Protein abundance in human Hs 766T pancreatic cancer cells (1 to 417 of 2085)

Hs 766T is a human pancreatic carcinoma cell line derived from a lymph node metastasis. Cultured cells were lysed in urea, digested with trypsin and analysed by label-free mass spectrometry to estimate the amount of each protein in the whole-cell lysate.

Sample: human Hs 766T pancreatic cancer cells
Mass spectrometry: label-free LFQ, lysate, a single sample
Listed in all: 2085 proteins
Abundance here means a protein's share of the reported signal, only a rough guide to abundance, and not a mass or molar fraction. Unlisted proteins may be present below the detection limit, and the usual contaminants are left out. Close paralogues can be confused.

ACTG1 (Actin, cytoplasmic 2)	51000 ppm
GAPDH (Glyceraldehyde-3-phosphate dehydrogenase)	19000 ppm
ENO1 (Alpha-enolase)	18000 ppm
EEF1A1/EEF1A1P5 (Elongation factor 1-alpha 1)	18000 ppm
PLEC (Plectin)	16000 ppm
PKM/PKLR (Pyruvate kinase PKM)	15000 ppm
HSPA8 (Heat shock cognate 71 kDa protein)	15000 ppm
TUBA1B/TUBA4B (Tubulin alpha-1B chain)	14000 ppm
TUBB4B (Tubulin beta-4B chain)	13000 ppm
LMNA/SPATA1 (Prelamin-A/C)	13000 ppm
ANXA2/ANXA2P2 (Annexin A2)	13000 ppm
H2BC21/H2BC11/H2BC3/… (Histone H2B type 2-E)	12000 ppm
ALDOA (Fructose-bisphosphate aldolase A)	11000 ppm
KRT8 (Keratin, type II cytoskeletal 8)	10000 ppm
PPIA/PPIAL4F/PPIAL4C/… (Peptidyl-prolyl cis-trans isomerase A)	10000 ppm
ACTN4/ACTN3 (Alpha-actinin-4)	9800 ppm
FLNB (Filamin-B)	9100 ppm
HSPD1 (60 kDa heat shock protein, mitochondrial)	9000 ppm
MYH9/ACIN1/MYH7/… (Myosin-9)	8800 ppm
CSE1L (Exportin-2)	8600 ppm
HSP90AA1/HSP90AA5P/HSP90AA2P/… (Heat shock protein HSP 90-alpha)	8600 ppm
FLNA (Filamin-A)	8100 ppm
EEF2 (Elongation factor 2)	8000 ppm
HSP90AB1/HSP90AB3P (Heat shock protein HSP 90-beta)	8000 ppm
AHNAK/NRIP1 (Neuroblast differentiation-associated protein AHNAK)	7900 ppm
ANXA1 (Annexin A1)	7800 ppm
CFL1 (Cofilin-1)	7600 ppm
PRDX1 (Peroxiredoxin-1)	7000 ppm
MYOF (Myoferlin)	6800 ppm
KRT18 (Keratin, type I cytoskeletal 18)	6100 ppm
LDHA/LDHAL6A (L-lactate dehydrogenase A chain)	5800 ppm
TKT (Transketolase)	5700 ppm
NCL (Nucleolin)	5600 ppm
PFN1 (Profilin-1)	5500 ppm
TMSB4X (Thymosin beta-4)	5200 ppm
NPM1 (Nucleophosmin)	5200 ppm
MSN (Moesin)	5000 ppm
H2AX (Histone H2AX)	4900 ppm
ALDH3A1 (Aldehyde dehydrogenase, dimeric NADP-preferring)	4700 ppm
TPM3 (Tropomyosin alpha-3 chain)	4700 ppm
S100A11 (Protein S100-A11)	4700 ppm
PGK1 (Phosphoglycerate kinase 1)	4600 ppm
YWHAZ (14-3-3 protein zeta/delta)	4500 ppm
HSPA9 (Stress-70 protein, mitochondrial)	4200 ppm
TPI1 (Triosephosphate isomerase)	4100 ppm
ANXA5 (Annexin A5)	4000 ppm
YWHAE (14-3-3 protein epsilon)	3700 ppm
HNRNPA2B1 (Heterogeneous nuclear ribonucleoproteins A2/B1)	3600 ppm
HNRNPK (Heterogeneous nuclear ribonucleoprotein K)	3500 ppm
VCP (Transitional endoplasmic reticulum ATPase)	3500 ppm
S100A4 (Protein S100-A4)	3400 ppm
UBA1 (Ubiquitin-like modifier-activating enzyme 1)	3300 ppm
FSCN1 (Fascin)	3300 ppm
HSPA5 (Endoplasmic reticulum chaperone BiP)	3300 ppm
AKR1C1/AKR1C4 (Aldo-keto reductase family 1 member C1)	3200 ppm
HSPE1 (10 kDa heat shock protein, mitochondrial)	2900 ppm
CLTC (Clathrin heavy chain 1)	2900 ppm
HSPA1A/HSPA1B (Heat shock 70 kDa protein 1A)	2900 ppm
H2AC7 (Histone H2A type 1-D)	2900 ppm
EEF1G (Elongation factor 1-gamma)	2900 ppm
MDH2 (Malate dehydrogenase, mitochondrial)	2700 ppm
ATP5F1B (ATP synthase F(1) complex subunit beta, mitochondrial)	2700 ppm
TUBB/TUBB8B (Tubulin beta chain)	2700 ppm
PYGB (Glycogen phosphorylase, brain form)	2700 ppm
SERPINB5 (Serpin B5)	2700 ppm
HNRNPA1 (Heterogeneous nuclear ribonucleoprotein A1)	2700 ppm
ACTA2/ACTG2 (Actin, aortic smooth muscle)	2700 ppm
EIF4A1 (Eukaryotic initiation factor 4A-I)	2600 ppm
LDHB (L-lactate dehydrogenase B chain)	2600 ppm
CALM3/CALM2/CALM1/… (Calmodulin-3)	2500 ppm
PTMA (Prothymosin alpha)	2500 ppm
ALDH1A3 (Retinaldehyde dehydrogenase 3)	2400 ppm
HSP90B1 (Endoplasmin)	2400 ppm
G6PD (Glucose-6-phosphate 1-dehydrogenase)	2400 ppm
ATP5F1A (ATP synthase F(1) complex subunit alpha, mitochondrial)	2400 ppm
LGALS1 (Galectin-1)	2300 ppm
SLC25A6 (ADP/ATP translocase 3)	2300 ppm
H4C1 (Histone H4)	2200 ppm
EEF1D (Elongation factor 1-delta)	2200 ppm
FASN (Fatty acid synthase)	2200 ppm
TXN (Thioredoxin)	2200 ppm
PGAM1/PGAM2/PGAM4 (Phosphoglycerate mutase 1)	2200 ppm
HSPH1 (Heat shock protein 105 kDa)	2200 ppm
CALR (Calreticulin)	2200 ppm
H2BC4/H2BC12/H2BC14/… (Histone H2B type 1-C/E/F/G/I)	2100 ppm
EZR (Ezrin)	2000 ppm
NME2/NME2P1 (Nucleoside diphosphate kinase B)	2000 ppm
VCL (Vinculin)	2000 ppm
PDIA3 (Protein disulfide-isomerase A3)	1900 ppm
STIP1 (Stress-induced-phosphoprotein 1)	1900 ppm
ACTB/ACTBL2/POTEKP (Actin, cytoplasmic 1)	1900 ppm
TLN1 (Talin-1)	1900 ppm
RPLP2/RPLP1 (Large ribosomal subunit protein P2)	1900 ppm
RPL4 (Large ribosomal subunit protein uL4)	1900 ppm
CCT8 (T-complex protein 1 subunit theta)	1800 ppm
RPS3 (Small ribosomal subunit protein uS3)	1800 ppm
VIM/PRPH/DES/… (Vimentin)	1800 ppm
RACK1 (Small ribosomal subunit protein RACK1)	1800 ppm
GDI2 (Rab GDP dissociation inhibitor beta)	1800 ppm
PDLIM1 (PDZ and LIM domain protein 1)	1700 ppm
P4HB (Protein disulfide-isomerase)	1700 ppm
CAV1/CAV3 (Caveolin-1)	1700 ppm
CCT2 (T-complex protein 1 subunit beta)	1700 ppm
HNRNPU (Heterogeneous nuclear ribonucleoprotein U)	1700 ppm
DPYSL2 (Dihydropyrimidinase-related protein 2)	1700 ppm
MYL6 (Myosin light polypeptide 6)	1700 ppm
YWHAB (14-3-3 protein beta/alpha)	1700 ppm
PRDX6 (Peroxiredoxin-6)	1600 ppm
RPL3/RPL3L (Large ribosomal subunit protein uL3)	1600 ppm
PARK7 (Parkinson disease protein 7)	1600 ppm
EIF5A/EIF5AL1/EIF5A2 (Eukaryotic translation initiation factor 5A-1)	1600 ppm
CAP1 (Adenylyl cyclase-associated protein 1)	1600 ppm
GSTP1 (Glutathione S-transferase P)	1600 ppm
SND1 (Staphylococcal nuclease domain-containing protein 1)	1600 ppm
CCT6A (T-complex protein 1 subunit zeta)	1600 ppm
PGD (6-phosphogluconate dehydrogenase, decarboxylating)	1600 ppm
HSPA4 (Heat shock 70 kDa protein 4)	1600 ppm
AHCY (Adenosylhomocysteinase)	1500 ppm
RPS3A (Small ribosomal subunit protein eS1)	1500 ppm
TALDO1 (Transaldolase)	1500 ppm
HNRNPM (Heterogeneous nuclear ribonucleoprotein M)	1500 ppm
GPI/SIX5 (Glucose-6-phosphate isomerase)	1500 ppm
RPL6 (Large ribosomal subunit protein eL6)	1500 ppm
CAVIN1 (Caveolae-associated protein 1)	1500 ppm
RPS8 (Small ribosomal subunit protein eS8)	1500 ppm
MT2A/MT1G/MT1H/… (Metallothionein-2)	1500 ppm
RAN (GTP-binding nuclear protein Ran)	1500 ppm
DYNC1H1 (Cytoplasmic dynein 1 heavy chain 1)	1400 ppm
MVP (Major vault protein)	1400 ppm
TPT1/TPT1P8 (Translationally-controlled tumor protein)	1400 ppm
RPL7A (Large ribosomal subunit protein eL8)	1400 ppm
RPS7 (Small ribosomal subunit protein eS7)	1400 ppm
CLIC1 (Chloride intracellular channel protein 1)	1400 ppm
CCT5 (T-complex protein 1 subunit epsilon)	1400 ppm
RPSA (Small ribosomal subunit protein uS2)	1400 ppm
XRCC5 (X-ray repair cross-complementing protein 5)	1400 ppm
TCP1 (T-complex protein 1 subunit alpha)	1400 ppm
YWHAG (14-3-3 protein gamma)	1400 ppm
ANXA8L1 (Annexin A8-like protein 1)	1400 ppm
SFPQ (Splicing factor, proline- and glutamine-rich)	1300 ppm
RPS2 (Small ribosomal subunit protein uS5)	1300 ppm
TARS1/TARS3 (Threonine--tRNA ligase 1, cytoplasmic)	1300 ppm
HNRNPH1 (Heterogeneous nuclear ribonucleoprotein H)	1300 ppm
CCT7 (T-complex protein 1 subunit eta)	1300 ppm
EPRS1 (Bifunctional glutamate/proline--tRNA ligase)	1300 ppm
LRPPRC (Leucine-rich PPR motif-containing protein, mitochondrial)	1300 ppm
RPS12 (Small ribosomal subunit protein eS12)	1300 ppm
H3-3A (Histone H3.3)	1300 ppm
CCT4 (T-complex protein 1 subunit delta)	1300 ppm
CCT3 (T-complex protein 1 subunit gamma)	1200 ppm
RPS9 (Small ribosomal subunit protein uS4)	1200 ppm
RPL12 (Large ribosomal subunit protein uL11)	1200 ppm
RPL7 (Large ribosomal subunit protein uL30)	1200 ppm
TUFM (Elongation factor Tu, mitochondrial)	1200 ppm
KPNB1 (Importin subunit beta-1)	1200 ppm
RPLP0/RPLP0P6 (Large ribosomal subunit protein uL10)	1200 ppm
PTBP1 (Polypyrimidine tract-binding protein 1)	1200 ppm
HNRNPA3 (Heterogeneous nuclear ribonucleoprotein A3)	1200 ppm
MTHFD1 (C-1-tetrahydrofolate synthase, cytoplasmic)	1200 ppm
PRKDC (DNA-dependent protein kinase catalytic subunit)	1200 ppm
PPIB (Peptidyl-prolyl cis-trans isomerase B)	1200 ppm
HNRNPC (Heterogeneous nuclear ribonucleoproteins C1/C2)	1200 ppm
HMGB1/HMGB1P1 (High mobility group protein B1)	1100 ppm
SLC3A2 (Amino acid transporter heavy chain SLC3A2)	1100 ppm
PREP (Prolyl endopeptidase)	1100 ppm
RPL5 (Large ribosomal subunit protein uL18)	1100 ppm
MYL12A/MYL12B (Myosin regulatory light chain 12A)	1100 ppm
S100A6 (Protein S100-A6)	1100 ppm
PHGDH (D-3-phosphoglycerate dehydrogenase)	1100 ppm
EEF1B2 (Elongation factor 1-beta)	1100 ppm
RPS4X (Small ribosomal subunit protein eS4, X isoform)	1100 ppm
PDIA4 (Protein disulfide-isomerase A4)	1100 ppm
CAST (Calpastatin)	1100 ppm
HSPB1 (Heat shock protein beta-1)	1100 ppm
DDX5 (Probable ATP-dependent RNA helicase DDX5)	1100 ppm
NQO1 (NAD(P)H dehydrogenase [quinone] 1)	1100 ppm
PA2G4 (Proliferation-associated protein 2G4)	1100 ppm
PCNA (Proliferating cell nuclear antigen)	1000 ppm
SH3BGRL3 (SH3 domain-binding glutamic acid-rich-like protein 3)	1000 ppm
PPA1 (Inorganic pyrophosphatase)	1000 ppm
ATIC (Bifunctional purine biosynthesis protein ATIC)	1000 ppm
GANAB (Neutral alpha-glucosidase AB)	1000 ppm
PCBP2 (Poly(rC)-binding protein 2)	980 ppm
XRCC6 (X-ray repair cross-complementing protein 6)	940 ppm
MATR3 (Matrin-3)	940 ppm
ITGB4 (Integrin beta-4)	940 ppm
DHX9 (ATP-dependent RNA helicase A)	930 ppm
TGM2/TGM5/TGM4 (Protein-glutamine gamma-glutamyltransferase 2)	930 ppm
CAPN2/CAPN9 (Calpain-2 catalytic subunit)	920 ppm
RPL8 (Large ribosomal subunit protein uL2)	920 ppm
SYNCRIP (Heterogeneous nuclear ribonucleoprotein Q)	910 ppm
YWHAQ (14-3-3 protein theta)	910 ppm
SET (Protein SET)	900 ppm
RNH1 (Ribonuclease inhibitor)	890 ppm
S100A2 (Protein S100-A2)	890 ppm
PPP2R1A (Serine/threonine-protein phosphatase 2A 65 kDa regulatory subunit A alpha isoform)	890 ppm
LMNB1 (Lamin-B1)	880 ppm
RPLP1 (Large ribosomal subunit protein P1)	870 ppm
IPO5/RANBP6 (Importin-5)	870 ppm
GLUD1/GLUD2 (Glutamate dehydrogenase 1, mitochondrial)	870 ppm
H1-4 (Histone H1.4)	870 ppm
RPS6 (Small ribosomal subunit protein eS6)	850 ppm
DDX39B (Spliceosome RNA helicase DDX39B)	840 ppm
RPS5 (Small ribosomal subunit protein uS7)	840 ppm
MDH1 (Malate dehydrogenase, cytoplasmic)	840 ppm
PAICS (Bifunctional phosphoribosylaminoimidazole carboxylase/phosphoribosylaminoimidazole succinocarboxamide synthetase)	840 ppm
AARS1 (Alanine--tRNA ligase, cytoplasmic)	830 ppm
RPS19 (Small ribosomal subunit protein eS19)	820 ppm
HNRNPD (Heterogeneous nuclear ribonucleoprotein D0)	810 ppm
VDAC1 (Non-selective voltage-gated ion channel VDAC1)	810 ppm
TRMT112 (Multifunctional methyltransferase subunit TRM112-like protein)	810 ppm
RPS18 (Small ribosomal subunit protein uS13)	800 ppm
RPL18A (Large ribosomal subunit protein eL20)	790 ppm
SDHA (Succinate dehydrogenase [ubiquinone] flavoprotein subunit, mitochondrial)	790 ppm
RPL15 (Large ribosomal subunit protein eL15)	790 ppm
PRDX5 (Peroxiredoxin-5, mitochondrial)	780 ppm
SFN (14-3-3 protein sigma)	780 ppm
CAPZB (F-actin-capping protein subunit beta)	780 ppm
ACLY (ATP-citrate synthase)	770 ppm
RPL13 (Large ribosomal subunit protein eL13)	770 ppm
HNRNPF (Heterogeneous nuclear ribonucleoprotein F)	770 ppm
CPNE1 (Copine-1)	760 ppm
PABPC1/PABPC3/PABPC1L/… (Polyadenylate-binding protein 1)	760 ppm
PFKP (ATP-dependent 6-phosphofructokinase, platelet type)	760 ppm
HNRNPL (Heterogeneous nuclear ribonucleoprotein L)	760 ppm
PPP1CA (Serine/threonine-protein phosphatase PP1-alpha catalytic subunit)	750 ppm
PSAT1 (Phosphoserine aminotransferase)	750 ppm
RPS27A/UBA52/UBB/… (Ubiquitin-ribosomal protein eS31 fusion protein)	750 ppm
GARS1 (Glycine--tRNA ligase)	750 ppm
PHB1 (Prohibitin 1)	740 ppm
ATP1A1/ATP1A3/ATP1A4/… (Sodium/potassium-transporting ATPase subunit alpha-1)	730 ppm
DSTN (Destrin)	730 ppm
SPTAN1 (Spectrin alpha chain, non-erythrocytic 1)	730 ppm
ACTR3/ACTR3B/ACTR3C (Actin-related protein 3)	730 ppm
CAPZA1 (F-actin-capping protein subunit alpha-1)	730 ppm
IQGAP1 (Ras GTPase-activating-like protein IQGAP1)	720 ppm
PLS3 (Plastin-3)	720 ppm
ACTN1/ACTN2 (Alpha-actinin-1)	720 ppm
YBX1 (Y-box-binding protein 1)	710 ppm
CD44 (CD44 antigen)	710 ppm
IMPDH2 (Inosine-5'-monophosphate dehydrogenase 2)	710 ppm
PDIA6 (Protein disulfide-isomerase A6)	710 ppm
PEBP1 (Phosphatidylethanolamine-binding protein 1)	710 ppm
PRDX2 (Peroxiredoxin-2)	700 ppm
RPL10/RPL10L (Large ribosomal subunit protein uL16)	700 ppm
EIF4H (Eukaryotic translation initiation factor 4H)	700 ppm
EHD2 (EH domain-containing protein 2)	700 ppm
WDR1 (WD repeat-containing protein 1)	700 ppm
PSMD2 (26S proteasome non-ATPase regulatory subunit 2)	700 ppm
RPS11 (Small ribosomal subunit protein uS17)	690 ppm
RPS13 (Small ribosomal subunit protein uS15)	690 ppm
FHL1 (Four and a half LIM domains protein 1)	690 ppm
CD55 (Complement decay-accelerating factor)	690 ppm
HINT1 (Adenosine 5'-monophosphoramidase HINT1)	690 ppm
CTTN (Src substrate cortactin)	690 ppm
RANBP1/PKIB (Ran-specific GTPase-activating protein)	680 ppm
NONO (Non-POU domain-containing octamer-binding protein)	680 ppm
ITGA6 (Integrin alpha-6)	680 ppm
RPS25 (Small ribosomal subunit protein eS25)	680 ppm
RPL10A (Large ribosomal subunit protein uL1)	670 ppm
RPL28 (Large ribosomal subunit protein eL28)	670 ppm
PSMA1 (Proteasome subunit alpha type-1)	670 ppm
RPL22 (Large ribosomal subunit protein eL22)	670 ppm
GSTO1 (Glutathione S-transferase omega-1)	670 ppm
VDAC2 (Non-selective voltage-gated ion channel VDAC2)	660 ppm
RPL13A/RPL13AP3 (Large ribosomal subunit protein uL13)	660 ppm
NAP1L1 (Nucleosome assembly protein 1-like 1)	660 ppm
AKR1B1 (Aldo-keto reductase family 1 member B1)	650 ppm
ARHGDIA (Rho GDP-dissociation inhibitor 1)	650 ppm
DDX3X/DDX3Y/DDX4 (ATP-dependent RNA helicase DDX3X)	650 ppm
MIF (Macrophage migration inhibitory factor)	650 ppm
ARF4 (ADP-ribosylation factor 4)	650 ppm
TMSB10/TMSB4Y (Thymosin beta-10)	640 ppm
PSMA5 (Proteasome subunit alpha type-5)	640 ppm
EIF4G1 (Eukaryotic translation initiation factor 4 gamma 1)	640 ppm
PRDX3 (Thioredoxin-dependent peroxide reductase, mitochondrial)	630 ppm
RPL11 (Large ribosomal subunit protein uL5)	630 ppm
CAPNS1/CAPNS2 (Calpain small subunit 1)	630 ppm
KARS1 (Lysine--tRNA ligase)	630 ppm
CAT (Catalase)	620 ppm
S100A10 (Protein S100-A10)	620 ppm
EIF3A (Eukaryotic translation initiation factor 3 subunit A)	610 ppm
NAMPT (Nicotinamide phosphoribosyltransferase)	610 ppm
HNRNPAB (Heterogeneous nuclear ribonucleoprotein A/B)	610 ppm
AKR1C3 (Aldo-keto reductase family 1 member C3)	610 ppm
RPL23A/ZNF622 (Large ribosomal subunit protein uL23)	610 ppm
TFRC/TFR2 (Transferrin receptor protein 1)	600 ppm
RPL18 (Large ribosomal subunit protein eL18)	600 ppm
GOT2 (Aspartate aminotransferase, mitochondrial)	600 ppm
RBMX/RBMXL2/RCOR2/… (RNA-binding motif protein, X chromosome)	600 ppm
PSAP (Prosaposin)	590 ppm
DPYSL3 (Dihydropyrimidinase-related protein 3)	590 ppm
PCBP1 (Poly(rC)-binding protein 1)	590 ppm
PRKCSH (Glucosidase 2 subunit beta)	590 ppm
SLC25A5 (ADP/ATP translocase 2)	590 ppm
RPL27 (Large ribosomal subunit protein eL27)	580 ppm
TUBB8 (Tubulin beta-8 chain)	580 ppm
SEPTIN7 (Septin-7)	580 ppm
HDLBP (Vigilin)	580 ppm
TUBB2B (Tubulin beta-2B chain)	580 ppm
TAGLN2 (Transgelin-2)	570 ppm
IDH1 (Isocitrate dehydrogenase [NADP] cytoplasmic)	570 ppm
RPL17 (Large ribosomal subunit protein uL22)	570 ppm
SPTBN1 (Spectrin beta chain, non-erythrocytic 1)	570 ppm
CKB/CKM (Creatine kinase B-type)	560 ppm
MAPRE1 (Microtubule-associated protein RP/EB family member 1)	560 ppm
AHSA1 (Activator of 90 kDa heat shock protein ATPase homolog 1)	560 ppm
GNB2/LZTS2 (Guanine nucleotide-binding protein G(I)/G(S)/G(T) subunit beta-2)	560 ppm
RBM3 (RNA-binding protein 3)	560 ppm
SRSF1 (Serine/arginine-rich splicing factor 1)	550 ppm
ST13/ST13P5/ST13P4 (Hsc70-interacting protein)	550 ppm
TXNRD1 (Thioredoxin reductase 1, cytoplasmic)	550 ppm
PSMA6 (Proteasome subunit alpha type-6)	550 ppm
HDGF (Hepatoma-derived growth factor)	550 ppm
G3BP1 (Ras GTPase-activating protein-binding protein 1)	550 ppm
RPS16 (Small ribosomal subunit protein uS9)	550 ppm
CACYBP (Calcyclin-binding protein)	550 ppm
COPA (Coatomer subunit alpha)	550 ppm
ANXA11/ANXA13 (Annexin A11)	540 ppm
RPL27A (Large ribosomal subunit protein uL15)	540 ppm
COTL1 (Coactosin-like protein)	540 ppm
COPB2 (Coatomer subunit beta')	540 ppm
RPS21 (Small ribosomal subunit protein eS21)	540 ppm
SEPTIN2 (Septin-2)	540 ppm
EIF3B (Eukaryotic translation initiation factor 3 subunit B)	540 ppm
CBX3 (Chromobox protein homolog 3)	540 ppm
CTNNA1/CTNNA2/CTNNA3 (Catenin alpha-1)	540 ppm
COPG1 (Coatomer subunit gamma-1)	540 ppm
SOD1 (Superoxide dismutase [Cu-Zn])	530 ppm
UQCRC1 (Cytochrome b-c1 complex subunit 1, mitochondrial)	530 ppm
IARS1 (Isoleucine--tRNA ligase, cytoplasmic)	530 ppm
CLIC4 (Chloride intracellular channel protein 4)	520 ppm
EPB41L1 (Band 4.1-like protein 1)	520 ppm
ACAT1 (Acetyl-CoA acetyltransferase, mitochondrial)	510 ppm
PDCD6IP (Programmed cell death 6-interacting protein)	510 ppm
TPM4 (Tropomyosin alpha-4 chain)	510 ppm
KHSRP (Far upstream element-binding protein 2)	510 ppm
GSR (Glutathione reductase, mitochondrial)	510 ppm
YARS1 (Tyrosine--tRNA ligase, cytoplasmic)	510 ppm
FUBP1 (Far upstream element-binding protein 1)	510 ppm
SERPINH1 (Serpin H1)	500 ppm
EFTUD2 (116 kDa U5 small nuclear ribonucleoprotein component)	500 ppm
RPL32 (Large ribosomal subunit protein eL32)	500 ppm
EHD1 (EH domain-containing protein 1)	490 ppm
SNRPD2 (Small nuclear ribonucleoprotein Sm D2)	490 ppm
PPM1F (Protein phosphatase 1F)	490 ppm
TRIM28 (Transcription intermediary factor 1-beta)	490 ppm
EIF2S3/EIF2S3B (Eukaryotic translation initiation factor 2 subunit 3)	480 ppm
AKR1D1 (Aldo-keto reductase family 1 member D1)	480 ppm
WARS1 (Tryptophan--tRNA ligase, cytoplasmic)	480 ppm
HYOU1/TEX15 (Hypoxia up-regulated protein 1)	480 ppm
NACA/NACA4P (Nascent polypeptide-associated complex subunit alpha)	480 ppm
RPL26 (Large ribosomal subunit protein uL24)	480 ppm
CALU (Calumenin)	480 ppm
PSMA7/PSMA8 (Proteasome subunit alpha type-7)	480 ppm
RPL34 (Large ribosomal subunit protein eL34)	480 ppm
NASP (Nuclear autoantigenic sperm protein)	480 ppm
LASP1 (LIM and SH3 domain protein 1)	480 ppm
ILF3 (Interleukin enhancer-binding factor 3)	470 ppm
RPS26/RPS26P11 (Small ribosomal subunit protein eS26)	470 ppm
CBR1 (Carbonyl reductase [NADPH] 1)	470 ppm
GART (Trifunctional purine biosynthetic protein adenosine-3)	470 ppm
RPS14 (Small ribosomal subunit protein uS11)	470 ppm
RARS1 (Arginine--tRNA ligase, cytoplasmic)	470 ppm
EIF3C/EIF3CL (Eukaryotic translation initiation factor 3 subunit C)	460 ppm
PTGES3 (Prostaglandin E synthase 3)	460 ppm
IPO7 (Importin-7)	460 ppm
CTPS1 (CTP synthase 1)	460 ppm
RPL31 (Large ribosomal subunit protein eL31)	460 ppm
LMNB2 (Lamin-B2)	460 ppm
PSME2 (Proteasome activator complex subunit 2)	460 ppm
RBBP4 (Histone-binding protein RBBP4)	460 ppm
OLA1 (Obg-like ATPase 1)	460 ppm
RPL19 (Large ribosomal subunit protein eL19)	450 ppm
XPO1 (Exportin-1)	450 ppm
CRIP1 (Cysteine-rich protein 1)	450 ppm
ANXA3 (Annexin A3)	450 ppm
RPS28 (Small ribosomal subunit protein eS28)	450 ppm
RPL9 (Large ribosomal subunit protein uL6)	450 ppm
HADHA (Trifunctional enzyme subunit alpha, mitochondrial)	450 ppm
CAPN1 (Calpain-1 catalytic subunit)	440 ppm
VPS35 (Vacuolar protein sorting-associated protein 35)	440 ppm
GMPS (GMP synthase [glutamine-hydrolyzing])	440 ppm
LARS1 (Leucine--tRNA ligase, cytoplasmic)	440 ppm
GSS (Glutathione synthetase)	440 ppm
ARF1/ARF3 (ADP-ribosylation factor 1)	440 ppm
PABPC4/PABPC4L (Polyadenylate-binding protein 4)	440 ppm
SUGT1 (Protein SGT1 homolog)	440 ppm
EIF3E (Eukaryotic translation initiation factor 3 subunit E)	440 ppm
EIF6 (Eukaryotic translation initiation factor 6)	430 ppm
CDK1/CDK13/CDK12/… (Cyclin-dependent kinase 1)	430 ppm
NUDC (Nuclear migration protein nudC)	430 ppm
RHOA (Transforming protein RhoA)	430 ppm
SSB (Lupus La protein)	430 ppm
B2M (Beta-2-microglobulin)	430 ppm
TUBA4A (Tubulin alpha-4A chain)	430 ppm
RPL21 (Large ribosomal subunit protein eL21)	430 ppm
FUS (RNA-binding protein FUS)	430 ppm
HSD17B10 (3-hydroxyacyl-CoA dehydrogenase type-2)	420 ppm
DDB1 (DNA damage-binding protein 1)	420 ppm
SEPTIN9 (Septin-9)	420 ppm
PSME1 (Proteasome activator complex subunit 1)	420 ppm
PSMA4 (Proteasome subunit alpha type-4)	420 ppm
SEPTIN11/SEPTIN6 (Septin-11)	410 ppm
CS (Citrate synthase, mitochondrial)	410 ppm
BZW1 (eIF5-mimic protein 2)	410 ppm
TRAP1 (Heat shock protein 75 kDa, mitochondrial)	410 ppm
CAND1/CAND2 (Cullin-associated NEDD8-dissociated protein 1)	410 ppm
NSUN2 (RNA cytosine C(5)-methyltransferase NSUN2)	410 ppm
RAB1A/RAB15 (Ras-related protein Rab-1A)	410 ppm
ERAP2 (Endoplasmic reticulum aminopeptidase 2)	410 ppm
RUVBL1 (RuvB-like 1)	410 ppm
ILF2 (Interleukin enhancer-binding factor 2)	410 ppm
ESD (S-formylglutathione hydrolase)	410 ppm
HNRNPA0 (Heterogeneous nuclear ribonucleoprotein A0)	400 ppm
FERMT3 (Fermitin family homolog 3)	400 ppm
FLNC (Filamin-C)	400 ppm

Keratins 8 and 18 are present at about 1% and 0.6%, and plectin, lamin A/C and myoferlin are among the more abundant proteins. The aldehyde dehydrogenase ALDH3A1 is prominent, as are annexins A1, A2 and A5.